**Ixodes ricinus A0A0K8RA30 – putative ribosomal protein l27a**

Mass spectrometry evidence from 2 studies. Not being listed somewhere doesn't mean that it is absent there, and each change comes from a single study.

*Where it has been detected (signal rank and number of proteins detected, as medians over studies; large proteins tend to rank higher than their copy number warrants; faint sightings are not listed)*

midgut: rank 520 of 930 (2 studies, 460 to 570)

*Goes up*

1 day of feeding vs unfed [midgut of adult female Ixodes ricinus ticks]: 3.3-fold (n=3)
3 days of feeding vs unfed [midgut of adult female Ixodes ricinus ticks]: 4.2-fold (n=3)